SHexCer 18:1;O2/24:2

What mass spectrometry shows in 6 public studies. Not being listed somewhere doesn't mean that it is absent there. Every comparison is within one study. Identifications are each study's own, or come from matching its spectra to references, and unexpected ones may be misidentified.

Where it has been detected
- basal ganglia (Mus musculus)	2 studies
- cerebellum (Mus musculus)	2 studies
- hypothalamus (Mus musculus)	2 studies
- medulla (Mus musculus)	2 studies
- midbrain (Mus musculus)	2 studies
- pons (Mus musculus)	2 studies
- thalamus (Mus musculus)	2 studies
- cerebrum (Mus musculus)	2 studies
- superior frontal grey matter (Homo sapiens)	1 study
- superior frontal white matter (Homo sapiens)	1 study
- superior parietal grey matter (Homo sapiens)	1 study
- superior parietal white matter (Homo sapiens)	1 study
- brain (Mus musculus)	1 study
- cerebral cortex (Mus musculus)	1 study
- hippocampus (Mus musculus)	1 study
- olfactory bulb (Mus musculus)	1 study
- spinal cord (Mus musculus)	1 study

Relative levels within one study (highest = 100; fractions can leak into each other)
- Mus musculus: hypothalamus 100, thalamus 100, medulla 89, midbrain 87, down to olfactory bulb 20

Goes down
- sulfatide deficiency vs control, in cerebrum of adult CST fl/fl mice: 2.3x (n=6)
- sulfatide deficiency vs control, both Trem2 knockout, in cerebrum of adult CST fl/fl mice: 2.5x (n=4)
- FTD with GRN mutation vs controls, in postmortem superior frontal white matter of human brain: 2.5x (n=6)

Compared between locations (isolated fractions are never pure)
- cerebellum vs cerebral cortex, in brain regions of 92-week-old wild-type C57BL/6N mice: 2x lower (n=16)
- olfactory bulb vs cerebral cortex, in brain regions of 92-week-old wild-type C57BL/6N mice: 4x lower (n=15)